## APOA4 – Apolipoprotein A-IV in Canis lupus [E2RE76]

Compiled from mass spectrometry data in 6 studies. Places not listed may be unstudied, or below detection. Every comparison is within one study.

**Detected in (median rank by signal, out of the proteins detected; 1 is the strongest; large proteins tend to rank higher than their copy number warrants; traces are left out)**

- blood plasma; no. 19 of 220 (1 study)
- cerebrospinal fluid; no. 42 of 1000 (1 study)
- mammary gland stroma; no. 100 of 160 (1 study)
- mammary tumor; no. 440 of 2000 (1 study)

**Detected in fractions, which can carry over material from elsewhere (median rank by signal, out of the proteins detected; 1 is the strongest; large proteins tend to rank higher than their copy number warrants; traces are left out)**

- cerebrospinal fluid, SEC fraction 5; no. 29 of 1200 (1 study)
- cerebrospinal fluid, SEC fraction 4; no. 30 of 1100 (1 study)
- cerebrospinal fluid, extracellular vesicles; no. 45 of 1300 (1 study)
- cerebrospinal fluid, depleted of abundant proteins; no. 59 of 1100 (1 study)
- blood serum, depleted of abundant proteins; no. 39 of 370 (1 study)
- jejunum, mucus; no. 270 of 3500 (1 study)
- duodenum, mucus; no. 460 of 3300 (1 study)
- ileum, mucus; no. 610 of 3100 (1 study)

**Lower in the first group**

- laser-capture microdissected stroma of canine simple mammary carcinoma tissue | cancer-associated stroma vs matched normal stroma | 2.7× (n=14)

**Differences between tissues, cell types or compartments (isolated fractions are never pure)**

- pooled cerebrospinal fluid from dogs | SEC fraction 3 vs SEC fraction 4 | 2.9× lower (n=3)
- pooled cerebrospinal fluid from dogs | SEC fraction 3 vs SEC fraction 5 | 1.9× lower (n=3)
- gastrointestinal mucus from dogs | proximal colon vs jejunum | 18× lower (n=2)